Title: TG 8:0_16:0_18:2

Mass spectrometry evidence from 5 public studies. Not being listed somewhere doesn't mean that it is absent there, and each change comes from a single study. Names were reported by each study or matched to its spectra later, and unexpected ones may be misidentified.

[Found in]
- liver (Mus musculus)	2 studies
- white adipose tissue (Homo sapiens)	1 study
- adrenal gland (Mus musculus)	1 study
- brown adipose tissue (Mus musculus)	1 study
- kidney (Mus musculus)	1 study
- skeletal muscle (Mus musculus)	1 study
- small intestine (Mus musculus)	1 study
- testis (Mus musculus)	1 study
- white adipose tissue (Mus musculus)	1 study
- adipose tissue (Mus musculus)	1 study
- lung (Mus musculus)	1 study